tnaB, Low affinity tryptophan permease in Escherichia coli [P23173]

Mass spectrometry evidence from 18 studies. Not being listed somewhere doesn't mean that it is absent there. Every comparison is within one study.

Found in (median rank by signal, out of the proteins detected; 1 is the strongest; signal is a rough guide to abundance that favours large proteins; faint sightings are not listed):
* biofilm; rank 760 of 2400 (1 study)
* cultured cells; rank 830 of 2000 (13 studies, middle half 450 to 1200)

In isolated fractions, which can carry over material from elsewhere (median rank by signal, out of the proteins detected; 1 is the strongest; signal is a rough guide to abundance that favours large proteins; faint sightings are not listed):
* cultured cells, Tris/SDS-soluble fraction; rank 74 of 650 (1 study)
* cultured cells, insoluble fraction; rank 160 of 1900 (1 study)

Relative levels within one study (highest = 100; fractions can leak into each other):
* fractions of cultured cells: membrane vesicles, gradient fraction 4 100, membrane vesicles, gradient fraction 3 88, membrane vesicles, gradient fraction 5 79, membrane vesicles, gradient fraction 2 66, down to membrane vesicles 29
* fractions of cultured cells: Tris/SDS-soluble fraction 100, Tris/Triton X-100-soluble fraction 23

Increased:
* biofilms of Escherichia coli strain Ec223; TMN vs water control: 2.5-fold (n=4)
* Escherichia coli BW25113 cultures; ssrA deletion vs wild type, mid-log in LB: 2.3-fold (n=3)
* Escherichia coli BW25113 cultures carrying the pMW118 vector; ssrA deletion vs wild type, both with pMW118 vector: 2.6-fold (n=3)

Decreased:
* Escherichia coli MG1655 cells grown in LB; dnaKJ deletion vs wild type: 1.9-fold (n=2)
* Escherichia coli MG1655 cells grown in LB; dnaKJ and lon deletion vs wild type: 2-fold (n=2)
* Escherichia coli ATCC 25922 grown to early stationary phase in Mueller-Hinton broth; nitroxoline-resistant mutant M1 vs wild type: quantified only in wild type (n=4)
* Escherichia coli ATCC 25922 grown to early stationary phase in Mueller-Hinton broth; nitroxoline-resistant mutant M7 vs wild type: quantified only in wild type (n=4)
* Escherichia coli ATCC 25922 cells grown in LB to early stationary phase; corramycin (0.125x MIC) vs DMSO: 3-fold (n=4)

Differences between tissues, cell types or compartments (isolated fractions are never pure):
* Escherichia coli K-12 MG1655 cells grown in LB to early stationary phase; Tris/SDS-soluble fraction vs Tris-soluble fraction: quantified only in SDS-soluble (n=3)